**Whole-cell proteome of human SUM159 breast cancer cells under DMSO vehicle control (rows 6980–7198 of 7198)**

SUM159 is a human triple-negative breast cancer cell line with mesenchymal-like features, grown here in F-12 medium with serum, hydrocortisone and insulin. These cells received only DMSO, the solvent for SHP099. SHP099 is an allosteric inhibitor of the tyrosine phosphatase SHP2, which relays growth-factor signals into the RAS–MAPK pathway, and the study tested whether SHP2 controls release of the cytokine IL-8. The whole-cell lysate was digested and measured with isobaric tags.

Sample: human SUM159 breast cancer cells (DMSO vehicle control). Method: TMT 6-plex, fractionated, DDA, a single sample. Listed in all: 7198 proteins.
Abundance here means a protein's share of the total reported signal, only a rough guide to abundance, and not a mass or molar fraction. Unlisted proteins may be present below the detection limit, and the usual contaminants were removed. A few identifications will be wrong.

- TECPR1	2.7 ppm
- ZBTB17	2.7 ppm
- (Bos taurus) hypothetical protein (ENSEMBL:ENSBTAP00000013050)	2.7 ppm
- KLF5	2.7 ppm
- NKIRAS1	2.7 ppm
- TRAPPC11	2.7 ppm
- (Bos taurus) 121 kDa protein (ENSEMBL:ENSBTAP00000031900)	2.7 ppm
- PGGHG	2.7 ppm
- MRGBP	2.7 ppm
- TMOD1	2.7 ppm
- ENKD1	2.7 ppm
- BBS2	2.6 ppm
- PTGR2	2.6 ppm
- NR2C2AP	2.6 ppm
- C6orf89	2.6 ppm
- KIFC3	2.6 ppm
- MBNL2	2.6 ppm
- RASSF3	2.6 ppm
- CORO1A	2.6 ppm
- SKI	2.6 ppm
- FCHSD2	2.5 ppm
- KHNYN	2.5 ppm
- Kinesin light chain (E7EVH7)	2.5 ppm
- NIPA2	2.5 ppm
- PPAN	2.5 ppm
- LRCH4	2.5 ppm
- IFT140	2.5 ppm
- KLHDC10	2.5 ppm
- SNX29	2.5 ppm
- GTF2H5	2.5 ppm
- CROCC	2.5 ppm
- UBXN2B	2.5 ppm
- GORAB	2.5 ppm
- TMEM184B	2.5 ppm
- NT5C3B	2.5 ppm
- CAB39L	2.4 ppm
- CC2D2A	2.4 ppm
- LAMA5	2.4 ppm
- MAP4K2	2.4 ppm
- TENM3	2.4 ppm
- LATS2	2.4 ppm
- FAM120C	2.4 ppm
- APCDD1L	2.4 ppm
- RLIM	2.4 ppm
- GEMIN7	2.4 ppm
- C20orf112	2.4 ppm
- PMS2CL	2.4 ppm
- TRIM4	2.4 ppm
- COL3A1	2.3 ppm
- TSTD2	2.3 ppm
- STX11	2.3 ppm
- (Bos taurus) similar to peptidoglycan recognition protein L (ENSEMBL:ENSBTAP00000016285)	2.3 ppm
- APEX2	2.3 ppm
- ENTPD5	2.3 ppm
- NECTIN1	2.3 ppm
- MYH14	2.3 ppm
- FADS3	2.3 ppm
- GLB1L2	2.3 ppm
- DEF8	2.3 ppm
- ADGRE2	2.3 ppm
- NAPB	2.3 ppm
- FBXW5	2.2 ppm
- ELOF1	2.2 ppm
- TGIF1	2.2 ppm
- SHPK	2.2 ppm
- TMEM40	2.2 ppm
- SP4	2.2 ppm
- KLHL36	2.2 ppm
- POTEJ	2.2 ppm
- PSEN2	2.2 ppm
- CDAN1	2.2 ppm
- NPHP4	2.2 ppm
- HIF1AN	2.2 ppm
- SH3BP5	2.2 ppm
- DDHD1	2.2 ppm
- CLTCL1	2.2 ppm
- DLC1	2.2 ppm
- ENO3	2.2 ppm
- CCDC28B	2.2 ppm
- PCGF2	2.1 ppm
- CEP104	2.1 ppm
- RAP2C	2.1 ppm
- DNAJC30	2.1 ppm
- XYLB	2.1 ppm
- UBE2W	2.1 ppm
- CDR2	2.1 ppm
- DEPDC5	2.1 ppm
- DDX59	2.1 ppm
- B4GAT1	2.1 ppm
- GALNT4	2.1 ppm
- DZIP3	2 ppm
- CIBAR1	2 ppm
- RBM41	2 ppm
- FLNC	2 ppm
- MON1B	2 ppm
- AMDHD2	2 ppm
- SLC41A1	2 ppm
- RILPL2	2 ppm
- ZMIZ2	2 ppm
- RAB3A	2 ppm
- RPIA	2 ppm
- ATP5B	2 ppm
- CEP76	1.9 ppm
- Cytosolic arginine sensor for mTORC1 subunit 1 (H7C1Q1)	1.9 ppm
- MAST3	1.9 ppm
- JAG1	1.9 ppm
- FCSK	1.9 ppm
- SPRED1	1.9 ppm
- ELFN2	1.9 ppm
- LARP6	1.9 ppm
- NACC2	1.9 ppm
- SIX5	1.8 ppm
- FDX2	1.8 ppm
- PIK3R2	1.8 ppm
- MYH11	1.8 ppm
- SLC9B2	1.8 ppm
- ZNF486	1.8 ppm
- EP400P1	1.8 ppm
- MCTP2	1.8 ppm
- PPP1R37	1.8 ppm
- CRAMP1	1.8 ppm
- KIAA0754	1.8 ppm
- POT1	1.8 ppm
- SGMS2	1.8 ppm
- BICRA	1.8 ppm
- EIF2AK3	1.8 ppm
- SPANXD	1.7 ppm
- MZT2B	1.7 ppm
- ZFPM1	1.7 ppm
- LMTK2	1.7 ppm
- GMIP	1.7 ppm
- IFNAR1	1.7 ppm
- RUNX3	1.7 ppm
- CENPO	1.7 ppm
- ZBTB7B	1.7 ppm
- RNASEH2C	1.7 ppm
- BMPR1A	1.6 ppm
- PPP1R15B	1.6 ppm
- CHRAC1	1.6 ppm
- SNAPC2	1.6 ppm
- SLC1A4	1.6 ppm
- APOBEC3B	1.6 ppm
- RARA	1.6 ppm
- RHBDD1	1.6 ppm
- FOXK2	1.6 ppm
- TNRC6C	1.5 ppm
- KATNIP	1.5 ppm
- DMD	1.5 ppm
- GTF2IRD1	1.5 ppm
- NR2C1	1.5 ppm
- PLXNA3	1.5 ppm
- MEFV	1.5 ppm
- TTLL4	1.5 ppm
- USP37	1.4 ppm
- MKRN1	1.4 ppm
- PGPEP1	1.4 ppm
- PLXNB1	1.4 ppm
- DAZAP2	1.4 ppm
- GATAD1	1.4 ppm
- SETD1B	1.4 ppm
- ABCD1	1.4 ppm
- CLK3	1.4 ppm
- RAD54L	1.4 ppm
- ENTPD6	1.3 ppm
- LNX2	1.3 ppm
- PHAF1	1.3 ppm
- TLE1	1.3 ppm
- TRIM14	1.3 ppm
- BTN2A1	1.3 ppm
- MEX3C	1.2 ppm
- UBXN8	1.2 ppm
- PIGA	1.2 ppm
- IGFBP5	1.2 ppm
- FKBPL	1.2 ppm
- NEO1	1.2 ppm
- CRTC2	1.2 ppm
- ABHD16A	1.2 ppm
- ENTHD2	1.2 ppm
- CCDC85C	1.2 ppm
- PID1	1.2 ppm
- BMAL1	1.2 ppm
- IFT57	1.1 ppm
- APBB1	1.1 ppm
- ESCO1	1.1 ppm
- RUSC1	1.1 ppm
- DHRS13	1.1 ppm
- UNKL	1.1 ppm
- NTAN1	1.1 ppm
- DDX11L8	1 ppm
- ACTA1	1 ppm
- RFWD3	0.98 ppm
- DTNA	0.97 ppm
- ZFYVE27	0.96 ppm
- EDARADD	0.93 ppm
- TAF11	0.91 ppm
- TUBE1	0.89 ppm
- RADX	0.89 ppm
- TMEM132A	0.88 ppm
- MEX3A	0.83 ppm
- HSPA6	0.82 ppm
- ZMAT3	0.77 ppm
- WWTR1	0.75 ppm
- VDR	0.74 ppm
- MKNK2	0.67 ppm
- MUS81	0.66 ppm
- PIAS2	0.62 ppm
- TNFRSF10B	0.6 ppm
- DHX35	0.59 ppm
- PYGO1	0.56 ppm
- MYOZ2	0.54 ppm
- PLCD3	0.52 ppm
- RFFL	0.51 ppm
- ZNF414	0.5 ppm
- EZH1	0.5 ppm
- HN1	0.48 ppm
- RIN3	0.47 ppm
- SP3	0.45 ppm
- LIMK1	0.43 ppm
- ZDHHC8	0.42 ppm